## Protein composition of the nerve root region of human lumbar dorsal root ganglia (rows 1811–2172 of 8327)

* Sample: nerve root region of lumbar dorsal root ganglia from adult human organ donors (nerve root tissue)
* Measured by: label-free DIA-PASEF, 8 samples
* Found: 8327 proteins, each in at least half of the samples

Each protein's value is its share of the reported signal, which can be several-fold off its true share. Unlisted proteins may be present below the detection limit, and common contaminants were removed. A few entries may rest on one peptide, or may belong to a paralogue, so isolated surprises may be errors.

rank	gene name	protein name	share (ppm)
1811	MAT2B	Methionine adenosyltransferase 2 subunit beta	66
1812	ISLR	Immunoglobulin superfamily containing leucine-rich repeat protein	66
1813	OPA1	Dynamin-like GTPase OPA1, mitochondrial	65
1814	PITPNB	Phosphatidylinositol transfer protein beta isoform	65
1815	ATG7	Ubiquitin-like modifier-activating enzyme ATG7	65
1816	PGM3	Phosphoacetylglucosamine mutase	65
1817	AKAP17A	A-kinase anchor protein 17A	65
1818	MAMDC2	MAM domain-containing protein 2	65
1819	PXN	Paxillin	65
1820	IFI16	Gamma-interferon-inducible protein 16	65
1821	LIMS2	LIM and senescent cell antigen-like-containing domain protein 2	65
1822	LUC7L2	Putative RNA-binding protein Luc7-like 2	65
1823	NDUFB8	NADH dehydrogenase [ubiquinone] 1 beta subcomplex subunit 8, mitochondrial	65
1824	EFNB1	Ephrin-B1	65
1825	PNPO	Pyridoxine-5'-phosphate oxidase	65
1826	LYPLA1	Acyl-protein thioesterase 1	65
1827	GNB2	Guanine nucleotide-binding protein G(I)/G(S)/G(T) subunit beta-2	64
1828	HSP90AB2P	Putative heat shock protein HSP 90-beta 2	64
1829	SHMT1	Serine hydroxymethyltransferase, cytosolic	64
1830	VMA21	Vacuolar ATPase assembly integral membrane protein VMA21	64
1831	STRAP	Serine-threonine kinase receptor-associated protein	64
1832	SKIV2L		64
1833	RRAGC	Ras-related GTP-binding protein C	64
1834	CD177	CD177 antigen	64
1835	PLEKHA7	Pleckstrin homology domain-containing family A member 7	64
1836	UBL5	Ubiquitin-like protein 5	64
1837	FNTA	Protein farnesyltransferase/geranylgeranyltransferase type-1 subunit alpha	64
1838	STK39	STE20/SPS1-related proline-alanine-rich protein kinase	64
1839	AP3B1	AP-3 complex subunit beta-1	64
1840	GLRX3	Glutaredoxin-3	64
1841	NIBAN1	Protein Niban 1	63
1842	MAGOH	Protein mago nashi homolog	63
1843	ANK2	Ankyrin-2	63
1844	C9orf64		63
1845	GSTT1	Glutathione S-transferase theta-1	63
1846	PLEKHA4	Pleckstrin homology domain-containing family A member 4	63
1847	GGT1	Glutathione hydrolase 1 proenzyme	63
1848	LONP1	Lon protease homolog, mitochondrial	63
1849	MAP2K2	Dual specificity mitogen-activated protein kinase kinase 2	63
1850	YBX3	Y-box-binding protein 3	63
1851	SEC13	Protein SEC13 homolog	63
1852	KIF13B	Kinesin-like protein KIF13B	63
1853	BOLA2	BolA-like protein 2	63
1854	CDH11	Cadherin-11	63
1855	THRAP3	Thyroid hormone receptor-associated protein 3	63
1856	NNMT	Nicotinamide N-methyltransferase	63
1857	LARP1	La-related protein 1	62
1858	YKT6	Synaptobrevin homolog YKT6	62
1859	WDR61		62
1860	PLPBP	Pyridoxal phosphate homeostasis protein	62
1861	LTF	Lactotransferrin	62
1862	AFG3L2	Mitochondrial inner membrane m-AAA protease component AFG3L2	62
1863	CSRP2	Cysteine and glycine-rich protein 2	62
1864	AIF1L	Allograft inflammatory factor 1-like	62
1865	PRPF19	Pre-mRNA-processing factor 19	62
1866	IGLV7-43	Immunoglobulin lambda variable 7-43	62
1867	SYNGR2	Synaptogyrin-2	62
1868	SNRPB	Small nuclear ribonucleoprotein-associated proteins B and B'	62
1869	ACE	Angiotensin-converting enzyme	62
1870	LANCL2	LanC-like protein 2	62
1871	SHMT2	Serine hydroxymethyltransferase, mitochondrial	62
1872	UBE2Z	Ubiquitin-conjugating enzyme E2 Z	62
1873	ASNS	Asparagine synthetase [glutamine-hydrolyzing]	61
1874	TFAM	Transcription factor A, mitochondrial	61
1875	GUK1	Guanylate kinase	61
1876	RBM26	RNA-binding protein 26	61
1877	CD58	Lymphocyte function-associated antigen 3	61
1878	ITGB8	Integrin beta-8	61
1879	MINDY1	Ubiquitin carboxyl-terminal hydrolase MINDY-1	61
1880	PSMB5	Proteasome subunit beta type-5	61
1881	FUBP1	Far upstream element-binding protein 1	61
1882	SNX17	Sorting nexin-17	61
1883	COPS7A	COP9 signalosome complex subunit 7a	61
1884	STX4	Syntaxin-4	61
1885	TAP1	Antigen peptide transporter 1	61
1886	FBLN2	Fibulin-2	61
1887	LETM1	Mitochondrial proton/calcium exchanger protein	61
1888	DBT	Lipoamide acyltransferase component of branched-chain alpha-keto acid dehydrogenase complex, mitochondrial	61
1889	CACNA2D1	Voltage-dependent calcium channel subunit alpha-2/delta-1	61
1890	PCBP4	Poly(rC)-binding protein 4	61
1891	ITPR1	Inositol 1,4,5-trisphosphate-gated calcium channel ITPR1	61
1892	GM2A	Ganglioside GM2 activator	61
1893	SSPN	Sarcospan	60
1894	CBX3	Chromobox protein homolog 3	60
1895	GTF2I	General transcription factor II-I	60
1896	PLCD1	1-phosphatidylinositol 4,5-bisphosphate phosphodiesterase delta-1	60
1897	MMAB	Corrinoid adenosyltransferase MMAB	60
1898	SNRPE	Small nuclear ribonucleoprotein E	60
1899	MTARC2	Mitochondrial amidoxime reducing component 2	60
1900	EIF2B1	Translation initiation factor eIF2B subunit alpha	60
1901	PDCD4	Programmed cell death protein 4	60
1902	NOP56	Nucleolar protein 56	60
1903	ACY1	Aminoacylase-1	60
1904	PACS1	Phosphofurin acidic cluster sorting protein 1	60
1905	COL4A1	Collagen alpha-1(IV) chain	60
1906	CPXM2	Inactive carboxypeptidase-like protein X2	60
1907	SELENOP	Selenoprotein P	60
1908	STK10	Serine/threonine-protein kinase 10	60
1909	SRRT	Serrate RNA effector molecule homolog	60
1910	SYNGR1	Synaptogyrin-1	60
1911	SWAP70	Switch-associated protein 70	60
1912	CLCC1	Chloride channel CLIC-like protein 1	60
1913	AP1G1	AP-1 complex subunit gamma-1	60
1914	OSBP	Oxysterol-binding protein 1	60
1915	SLC27A4	Long-chain fatty acid transport protein 4	59
1916	SUCLG2	Succinate--CoA ligase [GDP-forming] subunit beta, mitochondrial	59
1917	RPA1	Replication protein A 70 kDa DNA-binding subunit	59
1918	GRPEL1	GrpE protein homolog 1, mitochondrial	59
1919	CKAP5	Cytoskeleton-associated protein 5	59
1920	ARL2	ADP-ribosylation factor-like protein 2	59
1921	UBA6	Ubiquitin-like modifier-activating enzyme 6	59
1922	RAI14	Ankycorbin	59
1923	HDHD2	Haloacid dehalogenase-like hydrolase domain-containing protein 2	59
1924	IPO7	Importin-7	59
1925	SRP9	Signal recognition particle 9 kDa protein	59
1926	GIT1	ARF GTPase-activating protein GIT1	59
1927	COPZ1	Coatomer subunit zeta-1	59
1928	CKMT1A	Creatine kinase U-type, mitochondrial	59
1929	SEC61B	Protein transport protein Sec61 subunit beta	59
1930	G3BP1	Ras GTPase-activating protein-binding protein 1	59
1931	BCKDHA	2-oxoisovalerate dehydrogenase subunit alpha, mitochondrial	59
1932	TMEM30A	Cell cycle control protein 50A	59
1933	NECAP2	Adaptin ear-binding coat-associated protein 2	59
1934	SNX27	Sorting nexin-27	59
1935	UBXN6	UBX domain-containing protein 6	59
1936	XPO7	Exportin-7	59
1937	ATXN10	Ataxin-10	59
1938	HMGN1	Non-histone chromosomal protein HMG-14	59
1939	DCTN4	Dynactin subunit 4	59
1940	ADAR	Double-stranded RNA-specific adenosine deaminase	59
1941	HABP2	Factor VII-activating protease	59
1942	SNCB	Beta-synuclein	59
1943	CDK5RAP3	CDK5 regulatory subunit-associated protein 3	58
1944	TMED4	Transmembrane emp24 domain-containing protein 4	58
1945	TBCD	Tubulin-specific chaperone D	58
1946	POSTN	Periostin	58
1947	IGLV3-25	Immunoglobulin lambda variable 3-25	58
1948	SNRPA1	U2 small nuclear ribonucleoprotein A'	58
1949	GFUS	GDP-L-fucose synthase	58
1950	BCL2L13	Bcl-2-like protein 13	58
1951	RALB	Ras-related protein Ral-B	58
1952	TICAM2	TIR domain-containing adapter molecule 2	58
1953	FERMT1	Fermitin family homolog 1	58
1954	GALNT2	Polypeptide N-acetylgalactosaminyltransferase 2	58
1955	KTN1	Kinectin	58
1956	SF3B1	Splicing factor 3B subunit 1	58
1957	PBDC1	Protein PBDC1	58
1958	FIS1	Mitochondrial fission 1 protein	58
1959	RCN3	Reticulocalbin-3	58
1960	CTNNA2	Catenin alpha-2	58
1961	LGMN	Legumain	58
1962	AIP	AH receptor-interacting protein	58
1963	COPS5	COP9 signalosome complex subunit 5	58
1964	HEPACAM	Hepatic and glial cell adhesion molecule	58
1965	DPP7	Dipeptidyl peptidase 2	58
1966	PRPS2	Ribose-phosphate pyrophosphokinase 2	58
1967	C8B	Complement component C8 beta chain	58
1968	TIMP3	Metalloproteinase inhibitor 3	58
1969	ERAP1	Endoplasmic reticulum aminopeptidase 1	58
1970	ABHD10	Palmitoyl-protein thioesterase ABHD10, mitochondrial	58
1971	ITGA3	Integrin alpha-3	58
1972	IGSF8	Immunoglobulin superfamily member 8	58
1973	EGFR	Epidermal growth factor receptor	58
1974	CNIH4	Protein cornichon homolog 4	58
1975	CBX1	Chromobox protein homolog 1	58
1976	ANP32E	Acidic leucine-rich nuclear phosphoprotein 32 family member E	58
1977	PPP2R5B	Serine/threonine-protein phosphatase 2A 56 kDa regulatory subunit beta isoform	57
1978	SULT1A1	Sulfotransferase 1A1	57
1979	VIT	Vitrin	57
1980	HNRNPLL	Heterogeneous nuclear ribonucleoprotein L-like	57
1981	RPL36A	Large ribosomal subunit protein eL42	57
1982	NIPSNAP1	Protein NipSnap homolog 1	57
1983	CAP2	Adenylyl cyclase-associated protein 2	57
1984	GLS	Glutaminase kidney isoform, mitochondrial	57
1985	VWA5A	von Willebrand factor A domain-containing protein 5A	57
1986	HLA-C	HLA class I histocompatibility antigen, C alpha chain	57
1987	PPM1A	Protein phosphatase 1A	57
1988	FHL2	Four and a half LIM domains protein 2	57
1989	TCEAL3	Transcription elongation factor A protein-like 3	57
1990	CDK5	Cyclin-dependent kinase 5	57
1991	AIDA	Axin interactor, dorsalization-associated protein	57
1992	CYP7B1	Cytochrome P450 7B1	57
1993	TOP1	DNA topoisomerase 1	57
1994	PSMB8	Proteasome subunit beta type-8	57
1995	SMC3	Structural maintenance of chromosomes protein 3	57
1996	SRSF6	Serine/arginine-rich splicing factor 6	57
1997	UFM1	Ubiquitin-fold modifier 1	57
1998	TPD52	Tumor protein D52	57
1999	SYNPO2	Synaptopodin-2	57
2000	NAGA	Alpha-N-acetylgalactosaminidase	57
2001	AIMP1	Aminoacyl tRNA synthase complex-interacting multifunctional protein 1	57
2002	BDH1	D-beta-hydroxybutyrate dehydrogenase, mitochondrial	57
2003	HNRNPH2	Heterogeneous nuclear ribonucleoprotein H2	57
2004	HIP1	Huntingtin-interacting protein 1	57
2005	PRKAA1	5'-AMP-activated protein kinase catalytic subunit alpha-1	57
2006	UPF1	Regulator of nonsense transcripts 1	57
2007	VPS26B	Vacuolar protein sorting-associated protein 26B	57
2008	C1QA	Complement C1q subcomponent subunit A	56
2009	CRAT	Carnitine O-acetyltransferase	56
2010	ITPA	Inosine triphosphate pyrophosphatase	56
2011	LXN	Latexin	56
2012	TMOD3	Tropomodulin-3	56
2013	EIF3F	Eukaryotic translation initiation factor 3 subunit F	56
2014	SRPRB	Signal recognition particle receptor subunit beta	56
2015	ARPC1A	Actin-related protein 2/3 complex subunit 1A	56
2016	TPP2	Tripeptidyl-peptidase 2	56
2017	FUCA1	Tissue alpha-L-fucosidase	56
2018	CDK13	Cyclin-dependent kinase 13	56
2019	SMC1A	Structural maintenance of chromosomes protein 1A	56
2020	CEND1	Cell cycle exit and neuronal differentiation protein 1	56
2021	PDCD5	Programmed cell death protein 5	56
2022	RBM39	RNA-binding protein 39	56
2023	CSNK2A2	Casein kinase II subunit alpha'	56
2024	TGFB1I1	Transforming growth factor beta-1-induced transcript 1 protein	56
2025	ADAM17	Disintegrin and metalloproteinase domain-containing protein 17	56
2026	PAK1	Serine/threonine-protein kinase PAK 1	56
2027	PPP1CC	Serine/threonine-protein phosphatase PP1-gamma catalytic subunit	56
2028	EML4	Echinoderm microtubule-associated protein-like 4	56
2029	NDUFA8	NADH dehydrogenase [ubiquinone] 1 alpha subcomplex subunit 8	56
2030	CLIP2	CAP-Gly domain-containing linker protein 2	56
2031	SELENOI	Ethanolaminephosphotransferase 1	56
2032	GLB1	Beta-galactosidase	56
2033	TSFM	Elongation factor Ts, mitochondrial	56
2034	PLSCR1	Phospholipid scramblase 1	56
2035	TNS2	Tensin-2	56
2036	TMEM205	Transmembrane protein 205	56
2037	PPP3R1	Calcineurin subunit B type 1	56
2038	IFIT1	Antiviral innate immune response effector IFIT1	56
2039	MACROH2A2	Core histone macro-H2A.2	56
2040	CADM2	Cell adhesion molecule 2	56
2041	FAM98A	Protein FAM98A	56
2042	ITGA5	Integrin alpha-5	56
2043	IFIT3	Interferon-induced protein with tetratricopeptide repeats 3	56
2044	NNT	NAD(P) transhydrogenase, mitochondrial	55
2045	NDUFAF3	NADH dehydrogenase [ubiquinone] 1 alpha subcomplex assembly factor 3	55
2046	CMAS	N-acylneuraminate cytidylyltransferase	55
2047	LSM8	U6 snRNA-associated Sm-like protein LSm8	55
2048	LPCAT2	Lysophosphatidylcholine acyltransferase 2	55
2049	ACADS	Short-chain specific acyl-CoA dehydrogenase, mitochondrial	55
2050	NASP	Nuclear autoantigenic sperm protein	55
2051	GATD1	Glutamine amidotransferase-like class 1 domain-containing protein 1	55
2052	PABPC4	Polyadenylate-binding protein 4	55
2053	BPGM	Bisphosphoglycerate mutase	55
2054	CHMP1A	Charged multivesicular body protein 1a	55
2055	AMPD2	AMP deaminase 2	55
2056	PSMD4	26S proteasome non-ATPase regulatory subunit 4	55
2057	LPL	Lipoprotein lipase	55
2058	ADAMTSL5	ADAMTS-like protein 5	55
2059	NRP2	Neuropilin-2	55
2060	PRMT1	Protein arginine N-methyltransferase 1	55
2061	SETD7	Histone-lysine N-methyltransferase SETD7	55
2062	GLG1	Golgi apparatus protein 1	55
2063	NAXD	ATP-dependent (S)-NAD(P)H-hydrate dehydratase	55
2064	DENR	Density-regulated protein	55
2065	TSPAN14	Tetraspanin-14	55
2066	CSNK2A1	Casein kinase II subunit alpha	55
2067	WASL	Actin nucleation-promoting factor WASL	55
2068	VAMP5	Vesicle-associated membrane protein 5	55
2069	DPP3	Dipeptidyl peptidase 3	55
2070	MYL1	Myosin light chain 1/3, skeletal muscle isoform	55
2071	DCLK1	Serine/threonine-protein kinase DCLK1	55
2072	MXRA8	Matrix remodeling-associated protein 8	55
2073	MBOAT7	Membrane-bound acylglycerophosphatidylinositol O-acyltransferase MBOAT7	55
2074	SBSPON	Somatomedin-B and thrombospondin type-1 domain-containing protein	55
2075	CDH5	Cadherin-5	55
2076	SEC24C	Protein transport protein Sec24C	55
2077	IL18	Interleukin-18	55
2078	PURB	Transcriptional regulator protein Pur-beta	55
2079	TMED5	Transmembrane emp24 domain-containing protein 5	55
2080	DDRGK1	DDRGK domain-containing protein 1	54
2081	CHORDC1	Cysteine and histidine-rich domain-containing protein 1	54
2082	TUBG1	Tubulin gamma-1 chain	54
2083	UBXN4	UBX domain-containing protein 4	54
2084	USP8	Ubiquitin carboxyl-terminal hydrolase 8	54
2085	TWF1	Twinfilin-1	54
2086	IQCB1	IQ calmodulin-binding motif-containing protein 1	54
2087	AP1S2	AP-1 complex subunit sigma-2	54
2088	LSAMP	Limbic system-associated membrane protein	54
2089	WDR48	WD repeat-containing protein 48	54
2090	KIF2A	Kinesin-like protein KIF2A	54
2091	GBP2	Guanylate-binding protein 2	54
2092	FUBP3	Far upstream element-binding protein 3	54
2093	STAB1	Stabilin-1	54
2094	CD5L	CD5 antigen-like	54
2095	VBP1	Prefoldin subunit 3	54
2096	LANCL3	LanC-like protein 3	54
2097	DGLUCY	D-glutamate cyclase, mitochondrial	54
2098	ADSS2	Adenylosuccinate synthetase isozyme 2	54
2099	DCPS	m7GpppX diphosphatase	54
2100	DNAJB11	DnaJ homolog subfamily B member 11	54
2101	CPM	Carboxypeptidase M	54
2102	TSG101	Tumor susceptibility gene 101 protein	54
2103	NIF3L1	NIF3-like protein 1	54
2104	BPNT1	3'(2'),5'-bisphosphate nucleotidase 1	54
2105	APOOL	MICOS complex subunit MIC27	54
2106	LRRC40	Leucine-rich repeat-containing protein 40	54
2107	ABLIM1	Actin-binding LIM protein 1	54
2108	CISD2	CDGSH iron-sulfur domain-containing protein 2	54
2109	OPTN	Optineurin	54
2110	ADK	Adenosine kinase	53
2111	ITPK1	Inositol-tetrakisphosphate 1-kinase	53
2112	PRDM10	PR domain zinc finger protein 10	53
2113	SLK	STE20-like serine/threonine-protein kinase	53
2114	HUWE1	E3 ubiquitin-protein ligase HUWE1	53
2115	POLR2A	DNA-directed RNA polymerase II subunit RPB1	53
2116	MYG1	MYG1 exonuclease	53
2117	COL16A1	Collagen alpha-1(XVI) chain	53
2118	EMILIN2	EMILIN-2	53
2119	MCCC2	Methylcrotonoyl-CoA carboxylase beta chain, mitochondrial	53
2120	ETF1	Eukaryotic peptide chain release factor subunit 1	53
2121	BCL2L2	Bcl-2-like protein 2	53
2122	UBFD1	Ubiquitin domain-containing protein UBFD1	53
2123	BAX	Apoptosis regulator BAX	53
2124	TBC1D17	TBC1 domain family member 17	53
2125	COL11A1	Collagen alpha-1(XI) chain	53
2126	CRABP1	Cellular retinoic acid-binding protein 1	53
2127	TWF2	Twinfilin-2	53
2128	FN3KRP	Ketosamine-3-kinase	53
2129	TOM1	Target of Myb1 membrane trafficking protein	53
2130	CPLX2	Complexin-2	53
2131	PPME1	Protein phosphatase methylesterase 1	53
2132	NUDCD2	NudC domain-containing protein 2	53
2133	CD74	HLA class II histocompatibility antigen gamma chain	53
2134	SNRPD3	Small nuclear ribonucleoprotein Sm D3	53
2135	ARHGDIB	Rho GDP-dissociation inhibitor 2	52
2136	SNX9	Sorting nexin-9	52
2137	RPS15	Small ribosomal subunit protein uS19	52
2138	CTSH	Pro-cathepsin H	52
2139	SF3A1	Splicing factor 3A subunit 1	52
2140	PTPRA	Receptor-type tyrosine-protein phosphatase alpha	52
2141	ABCE1	ATP-binding cassette sub-family E member 1	52
2142	CHMP6	Charged multivesicular body protein 6	52
2143	CALHM5	Calcium homeostasis modulator protein 5	52
2144	CORO2B	Coronin-2B	52
2145	TARBP1	tRNA (guanosine(18)-2'-O)-methyltransferase TARBP1	52
2146	CCDC6	Coiled-coil domain-containing protein 6	52
2147	DIRAS1	GTP-binding protein Di-Ras1	52
2148	GNS	N-acetylglucosamine-6-sulfatase	52
2149	SERPINE2	Glia-derived nexin	52
2150	WIPI2	WD repeat domain phosphoinositide-interacting protein 2	52
2151	ACTL6A	Actin-like protein 6A	52
2152	DAZAP1	DAZ-associated protein 1	52
2153	CNTF	Ciliary neurotrophic factor	52
2154	NCEH1	Neutral cholesterol ester hydrolase 1	52
2155	VAMP3	Vesicle-associated membrane protein 3	52
2156	KIF5C	Kinesin heavy chain isoform 5C	52
2157	RABGGTB	Geranylgeranyl transferase type-2 subunit beta	52
2158	HSDL1	Inactive hydroxysteroid dehydrogenase-like protein 1	52
2159	MAP7D1	MAP7 domain-containing protein 1	52
2160	PLXNB2	Plexin-B2	52
2161	UGDH	UDP-glucose 6-dehydrogenase	51
2162	AIF1	Allograft inflammatory factor 1	51
2163	OSBPL8	Oxysterol-binding protein-related protein 8	51
2164	KIF3C	Kinesin-like protein KIF3C	51
2165	TOMM40	Mitochondrial import receptor subunit TOM40 homolog	51
2166	SERPINA7	Thyroxine-binding globulin	51
2167	ANKFY1	Rabankyrin-5	51
2168	ATP6V1G1	V-type proton ATPase subunit G 1	51
2169	NIN	Ninein	51
2170	KLKB1	Plasma kallikrein	51
2171	LGALS9	Galectin-9	51
2172	PON1	Serum paraoxonase/arylesterase 1	51